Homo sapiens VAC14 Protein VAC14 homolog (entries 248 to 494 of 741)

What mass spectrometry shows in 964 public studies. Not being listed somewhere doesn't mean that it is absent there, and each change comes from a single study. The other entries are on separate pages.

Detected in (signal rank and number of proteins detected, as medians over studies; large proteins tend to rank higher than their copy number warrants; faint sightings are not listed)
- KYSE-270 cells | no. 2600 of 8300 (1 study)
- hepatic stellate cells | no. 2300 of 6400 (1 study)
- HMy2.C1R cells | no. 2500 of 7700 (1 study)
- coronary artery smooth muscle cells | no. 1700 of 3700 (2 studies, 1300 to 2100)
- lung | no. 2100 of 5300 (6 studies, 1200 to 2900)
- HCCLM3 cells | no. 2200 of 5800 (1 study)
- colon organoids | no. 1600 of 3300 (3 studies, 1400 to 2600)
- frontal cortex | no. 1800 of 3900 (4 studies, 1100 to 2700)
- embryonic stem cells | no. 2400 of 7200 (5 studies, 2000 to 3100)
- HLE-B3 cells | no. 1900 of 4600 (1 study)
- KBM-7 cells | no. 2500 of 7500 (1 study)
- umbilical vein endothelial cells | no. 2200 of 5600 (4 studies, 760 to 2900)
- SUM159PT cells | no. 2200 of 5600 (5 studies, 2000 to 4400)
- BJ-5ta cells | no. 2300 of 6400 (1 study)
- pancreatic duct-like organoids | no. 2100 of 5200 (2 studies, 1900 to 2200)
- HK-2 cells | no. 2000 of 4600 (2 studies, 1600 to 2300)
- NCI-H1568 cells | no. 2500 of 7200 (1 study)
- Hep3B2.1-7 cells | no. 2400 of 6600 (1 study)
- brown adipocytes | no. 1600 of 3100 (1 study)
- glioblastoma cells | no. 2300 of 6400 (5 studies, 1700 to 2700)
- KMS-34 cells | no. 2000 of 4700 (1 study)
- UPMM3 cells | no. 1700 of 3200 (1 study)
- UPMM2 cells | no. 1600 of 3000 (1 study)
- kidney | no. 1900 of 4200 (4 studies, 1300 to 2900)
- olfactory bulb | no. 1600 of 3000 (2 studies, 1500 to 1700)
- SKOV3-IP1 cells | no. 2300 of 6300 (1 study)
- MCF-7 cells | no. 2400 of 6400 (20 studies, middle half 2100 to 3200)
- meibomian gland carcinoma cells | no. 1800 of 3800 (1 study)
- substantia nigra | no. 2100 of 5000 (2 studies, 1900 to 2300)
- mesangial cells | no. 2400 of 6800 (1 study)
- LNCaP cells | no. 2400 of 6400 (4 studies, 1700 to 2600)
- neural progenitor cells | no. 2500 of 7300 (3 studies, 2300 to 2800)
- H1299 cells | no. 2500 of 7300 (3 studies, 2500 to 4200)
- NCI-H292 cells | no. 2300 of 6000 (1 study)
- pancreatic islets | no. 2000 of 4700 (3 studies, 2000 to 2300)
- SaOS-2 cells | no. 2200 of 5400 (2 studies, 2000 to 2400)
- diffuse intrinsic pontine glioma cells | no. 1700 of 3300 (1 study)
- Capan-2 cells | no. 2100 of 4900 (1 study)
- MDA-MB-468 cells | no. 2200 of 5600 (5 studies, 1700 to 3200)
- heart | no. 1600 of 2800 (1 study)
- monocyte-derived dendritic cells | no. 1400 of 2100 (1 study)
- COR-L24 cells | no. 2700 of 8500 (1 study)
- cancer-associated fibroblasts | no. 2400 of 6700 (2 studies, 1900 to 3000)
- double-positive cells | no. 2300 of 5800 (1 study)
- peripheral blood AML blasts | no. 2200 of 5500 (1 study)
- HT-1080 cells | no. 2100 of 5000 (5 studies, 1500 to 2400)
- JHOC-5 cells | no. 2500 of 6900 (2 studies, 1700 to 3200)
- colon | no. 2000 of 4400 (6 studies, 1600 to 2900)
- valve interstitial cells | no. 2600 of 7600 (1 study)
- spleen | no. 1700 of 3200 (1 study)
- DLD-1 cells | no. 2700 of 7800 (4 studies, 2600 to 3000)
- embryoid bodies | no. 2600 of 7200 (1 study)
- MEL202 R625G-DEG cells | no. 2700 of 7900 (1 study)
- neutrophils | no. 1900 of 3900 (2 studies, 1600 to 2200)
- chronic lymphocytic leukemia cells | no. 1800 of 3600 (2 studies, 1500 to 2200)
- ABC-1 cells | no. 1700 of 3300 (1 study)
- Hs 578T cells | no. 2300 of 5600 (2 studies, 2000 to 2600)
- GAMG cells | no. 2500 of 7000 (2 studies, 2200 to 2900)
- U2OS cells | no. 2300 of 5900 (16 studies, middle half 1800 to 2900)
- SW480 and SW620 cells | no. 1800 of 3700 (1 study)
- A1847 cells | no. 2000 of 4400 (1 study)
- D283 Med cells | no. 3000 of 9600 (1 study)
- GP2d cells | no. 2400 of 6200 (1 study)
- PSN1 cells | no. 2900 of 8900 (1 study)
- KM12 cells | no. 2300 of 5500 (2 studies, 1600 to 2900)
- adipocytes | no. 1900 of 3700 (2 studies, 1400 to 2300)
- 92-1 cells | no. 1700 of 2900 (1 study)
- HPNE cells | no. 2100 of 4900 (1 study)
- cholangiocytes | no. 2700 of 7500 (1 study)
- neurons | no. 2300 of 5800 (1 study)
- THP-1 cells | no. 2400 of 5900 (12 studies, middle half 1900 to 2800)
- KM12L4a cells | no. 2300 of 5600 (1 study)
- heart left ventricle | no. 2500 of 6800 (2 studies, 2500 to 2600)
- hepatic progenitor cells | no. 1800 of 3400 (1 study)
- AGS cells | no. 2200 of 5300 (3 studies, 2200 to 4200)
- myocardium | no. 2400 of 6000 (1 study)
- BE(2)-C cells | no. 2300 of 5400 (2 studies, 820 to 3800)
- 22Rv1 cells | no. 2400 of 6000 (4 studies, 1400 to 3300)
- bone marrow mesenchymal stem cells | no. 2300 of 5500 (2 studies, 1800 to 2800)
- RPMI-8226 cells | no. 2500 of 6200 (2 studies, 2300 to 2600)
- MDA-MB-231 cells | no. 2200 of 4900 (30 studies, middle half 1800 to 2500)
- granulosa cells | no. 2200 of 5200 (2 studies, 2200 to 2300)
- fibroblasts | no. 2700 of 7300 (3 studies, 2300 to 4000)
- kidney organoids | no. 1900 of 3800 (2 studies, 1900 to 2000)
- PC-3 cells | no. 2600 of 6900 (7 studies, 1300 to 3700)
- hippocampus | no. 2000 of 4200 (3 studies, 1900 to 2200)
- MD55A3 cells | no. 2800 of 7700 (1 study)
- jejunal enterocytes | no. 2500 of 6200 (1 study)
- LS174T cells | no. 2200 of 4700 (2 studies, 2100 to 2200)
- PL-21 cells | no. 2400 of 5700 (1 study)
- visceral adipose tissue | no. 1500 of 2400 (2 studies, 1500 to 1600)
- melanoma tumor | no. 1600 of 2700 (1 study)
- SNU-C5 cells (Homo sapiens with Escherichia coli) | no. 3000 of 9100 (1 study)
- B cells | no. 2200 of 4900 (2 studies, 1700 to 2800)
- U251 cells | no. 2300 of 5400 (3 studies, 1800 to 5300)
- SNU-387 cells | no. 2500 of 6300 (2 studies, 1100 to 4000)
- T47D cells | no. 2300 of 5200 (6 studies, 1500 to 3300)
- cancer cell lines | no. 2700 of 6900 (2 studies, 2400 to 2900)
- Panc 10.05 cells | no. 2400 of 5500 (1 study)
- LP-1 cells | no. 2900 of 8100 (1 study)
- tumor-associated macrophages | no. 2200 of 4700 (2 studies, 870 to 3500)
- RPE1 cells | no. 2000 of 3800 (4 studies, 1600 to 2700)
- K562 cells | no. 2600 of 6500 (18 studies, middle half 2300 to 3000)
- colon mucosa | no. 2100 of 4200 (3 studies, 2000 to 2100)
- HFF-1 cells (Homo sapiens with Human betaherpesvirus 5) | no. 2300 of 5100 (1 study)
- U937 cells | no. 2300 of 5400 (6 studies, 1700 to 3100)
- H4 cells | no. 2300 of 5100 (1 study)
- bile duct | no. 2200 of 4600 (1 study)
- enteroids | no. 2600 of 6300 (1 study)
- SW48 cells | no. 1900 of 3400 (1 study)
- breast | no. 2500 of 5900 (1 study)
- A549 cells | no. 2600 of 6700 (22 studies, middle half 2300 to 2900)
- dorsolateral prefrontal cortex | no. 1700 of 2800 (1 study)
- neural stem cell spheroids | no. 1700 of 2600 (1 study)
- DU145 cells | no. 2500 of 6200 (2 studies, 1800 to 3300)
- epithelial cells | no. 1700 of 2900 (1 study)
- sperm | no. 2300 of 5000 (3 studies, 1600 to 3200)
- keratinocytes | no. 2100 of 4000 (4 studies, 1900 to 3100)
- transplanted colon organoids | no. 2200 of 4700 (1 study)
- cardiac organoids | no. 2400 of 5200 (2 studies, 2000 to 2800)
- pericytes | no. 2600 of 6500 (1 study)
- HFF-1 cells | no. 2200 of 4700 (4 studies, 1700 to 3000)
- NB4 cells | no. 2300 of 4900 (2 studies, 1900 to 2700)
- SW1990 cells | no. 2700 of 7000 (1 study)
- colon cancer cells | no. 2600 of 6100 (1 study)
- Purkinje cells | no. 1900 of 3400 (1 study)
- SW1710 cells | no. 1600 of 2500 (1 study)
- foreskin fibroblasts | no. 1800 of 3000 (3 studies, 1300 to 2100)
- mobilized peripheral blood CD34+ cells | no. 3000 of 8300 (1 study)
- skin | no. 2100 of 4200 (6 studies, 1600 to 3500)
- peripheral blood leukemia cells | no. 2500 of 5600 (3 studies, 2300 to 2600)
- NCI-H2030 cells | no. 2500 of 5600 (2 studies, 2300 to 2600)
- cerebellum | no. 1900 of 3300 (3 studies, 1600 to 2500)
- CA1 region of hippocampus | no. 2400 of 5300 (1 study)
- MFM223 and MDA-MB-231 cells | no. 2800 of 6900 (1 study)
- HAP1 cells | no. 2800 of 7100 (11 studies, middle half 2200 to 3100)
- liver spheroids | no. 2500 of 5900 (1 study)
- temporal lobe | no. 2000 of 3800 (1 study)
- interventricular septum | no. 2400 of 5400 (1 study)
- HUVEC-CS cells | no. 2600 of 5900 (1 study)
- VM-Cub-1 cells | no. 1600 of 2400 (1 study)
- perirhinal cortex | no. 2300 of 4900 (1 study)
- MelJuSo cells | no. 2700 of 6700 (1 study)
- thyroid gland | no. 2100 of 4100 (2 studies, 2000 to 2200)
- urinary bladder | no. 2300 of 4600 (1 study)
- adrenal gland | no. 2800 of 6900 (2 studies, 520 to 5100)
- SK-OV-3 cells | no. 2300 of 4800 (3 studies, 1900 to 3100)
- A549 cells (Homo sapiens with Influenza B virus) | no. 2400 of 5300 (1 study)
- SNU-C5 cells | no. 3000 of 8000 (1 study)
- MOLM-13 cells | no. 2900 of 7600 (2 studies, 2800 to 3100)
- OE33 cells | no. 2500 of 5500 (1 study)
- ReN-derived astrocytes | no. 1600 of 2300 (1 study)
- ML-2 cells | no. 2600 of 5800 (1 study)
- OMM2.5 cells | no. 2000 of 3400 (1 study)
- liver | no. 2400 of 4900 (15 studies, middle half 2000 to 2600)
- podocytes | no. 1700 of 2400 (1 study)
- skin organoid epidermis | no. 2800 of 7100 (1 study)
- HT-29 cells | no. 2900 of 7500 (5 studies, 2000 to 4100)
- H9 embryonic stem cells | no. 2300 of 4600 (1 study)
- HepG2 cells | no. 2900 of 7200 (15 studies, middle half 2400 to 3900)
- 2-cell embryo | no. 2700 of 6100 (1 study)
- platelets | no. 2000 of 3500 (3 studies, 860 to 2200)
- ECRF24 cells | no. 2000 of 3300 (1 study)
- AC16 cells | no. 2800 of 6500 (2 studies, 2200 to 3300)
- A431 cells | no. 3100 of 7900 (3 studies, 2600 to 3100)
- hepatocytes | no. 2300 of 4500 (5 studies, 2000 to 2800)
- A375 cells | no. 2700 of 6000 (12 studies, middle half 2300 to 2900)
- ileum | no. 2000 of 3500 (1 study)
- MAST109 cells | no. 3200 of 8700 (1 study)
- entorhinal cortex | no. 2400 of 4800 (1 study)
- SW1463 cells | no. 3200 of 8600 (1 study)
- dentate gyrus | no. 2400 of 4900 (1 study)
- esophagus | no. 2600 of 5800 (3 studies, 830 to 3300)
- imBMEP-A cells | no. 2100 of 3500 (1 study)
- VCaP cells | no. 2900 of 7100 (1 study)
- peripheral blood leukocytes | no. 2200 of 4100 (1 study)
- meninges | no. 1900 of 3100 (1 study)
- glioblastoma tumor | no. 2000 of 3100 (1 study)
- colorectal tumor | no. 2700 of 6100 (3 studies, 2000 to 4200)
- EA.hy926 cells | no. 3100 of 7900 (2 studies, 2900 to 3300)
- OPM-2 cells | no. 3200 of 8100 (1 study)
- A431/CCKBR cells | no. 2100 of 3500 (1 study)
- AML cells | no. 2700 of 5800 (4 studies, 170 to 3100)
- low-density neutrophils | no. 2000 of 3200 (1 study)
- telencephalic organoids | no. 2700 of 5900 (1 study)
- leukemic stem/progenitor cells | no. 3100 of 7800 (1 study)
- blood neutrophils | no. 2300 of 4100 (5 studies, 1600 to 2700)
- brainstem | no. 2200 of 4000 (1 study)
- olfactory neuroepithelial cells | no. 1900 of 2900 (1 study)
- HCT116 cells | no. 2700 of 6000 (23 studies, middle half 2400 to 3200)
- tonsil | no. 2500 of 5000 (1 study)
- thoracic aorta | no. 2900 of 6800 (1 study)
- A549-ACE2 cells (Homo sapiens with Severe acute respiratory syndrome coronavirus 2) | no. 2700 of 5700 (3 studies, 2000 to 2800)
- bladder cancer cell lines | no. 2500 of 4900 (1 study)
- HEK293T cells | no. 2700 of 5800 (31 studies, middle half 2000 to 3200)
- frontal lobe | no. 1900 of 2900 (1 study)
- Jurkat cells | no. 2900 of 6800 (11 studies, middle half 2600 to 3100)
- Calu-3 cells | no. 3100 of 7400 (2 studies, 2900 to 3300)
- IMR-90 cells | no. 3100 of 7500 (1 study)
- left ventricle | no. 2700 of 5600 (4 studies, 2600 to 3900)
- osteosarcoma cells | no. 3000 of 7100 (1 study)
- 293T cells (Homo sapiens with Severe acute respiratory syndrome coronavirus 2) | no. 3100 of 7600 (1 study)
- SEM cells | no. 3200 of 8100 (1 study)
- jejunal mucosa | no. 2900 of 6400 (1 study)
- pancreatic ductal adenocarcinoma xenograft (Homo sapiens with Mus musculus) | no. 1900 of 2800 (1 study)
- SET-2 cells | no. 2800 of 5900 (1 study)
- DKFZ-BT66 cells | no. 2700 of 5700 (1 study)
- CD34+ bone marrow cells | no. 2300 of 4100 (1 study)
- 293T cells | no. 3200 of 7600 (1 study)
- astrocytes | no. 2700 of 5600 (1 study)
- H441 cells | no. 3200 of 7700 (2 studies, 3000 to 3400)
- H460 cells | no. 2900 of 6500 (1 study)
- A2780 cells | no. 3100 of 7300 (3 studies, 2900 to 3900)
- HEK293 cells | no. 3100 of 7000 (34 studies, middle half 2700 to 3700)
- KCNR cells | no. 3400 of 8700 (1 study)
- A549-ACE2 cells | no. 2800 of 5700 (3 studies, 2000 to 3000)
- iPSC-derived cardiomyocytes | no. 2900 of 6400 (4 studies, 2500 to 4100)
- stem cell-derived islets | no. 2500 of 4700 (1 study)
- colon submucosa/wall | no. 2000 of 3000 (1 study)
- epidermis of skin equivalent | no. 2200 of 3700 (1 study)
- Kasumi-1 cells | no. 2500 of 4500 (3 studies, 1900 to 2800)
- SKM-1 cells | no. 2900 of 6000 (1 study)
- germinal vesicle oocytes | no. 2900 of 6000 (1 study)
- HFF-1 cells (Homo sapiens with Monkeypox virus) | no. 2000 of 3000 (1 study)
- astrocytes (Homo sapiens with Severe acute respiratory syndrome coronavirus 2) | no. 2800 of 5600 (1 study)
- hepatocyte spheroids | no. 2100 of 3200 (3 studies, 1900 to 2300)
- middle temporal gyrus | no. 2100 of 3200 (1 study)
- brain microvascular endothelial cells | no. 2600 of 4900 (5 studies, 2100 to 4000)
- BLM cells | no. 3300 of 7700 (1 study)
- high-grade glioma | no. 2500 of 4600 (1 study)
- KG-1a cells | no. 2900 of 6000 (1 study)
- sensorimotor cortex | no. 2100 of 3200 (1 study)
- mammary epithelial and breast cancer cell lines | no. 2500 of 4300 (1 study)
- OCI-AML3 cells | no. 2700 of 5200 (2 studies, 2000 to 3400)
- BT-474 cells | no. 2900 of 5800 (4 studies, 1600 to 3100)
- Huh7 cells (Homo sapiens with Severe acute respiratory syndrome coronavirus 2) | no. 3300 of 7600 (1 study)
- HEL92.1.7 cells | no. 2900 of 5800 (1 study)
- primary hepatocytes | no. 2800 of 5400 (2 studies, 2500 to 3100)
- AML blasts | no. 2900 of 5800 (2 studies, 2600 to 3200)
- left atrium | no. 2800 of 5300 (1 study)
- Huh7 cells | no. 3300 of 7600 (7 studies, 2100 to 4100)
- Mast97 cells | no. 3600 of 8700 (1 study)
- HPAF-II cells | no. 2700 of 4900 (1 study)
- jejunal enteroids | no. 3100 of 6700 (1 study)
- MV4-11 cells | no. 3200 of 7000 (4 studies, 2900 to 3900)
- Ramos cells | no. 2900 of 5500 (4 studies, 2000 to 3100)
- giant cell tumor of bone cells | no. 3200 of 7000 (1 study)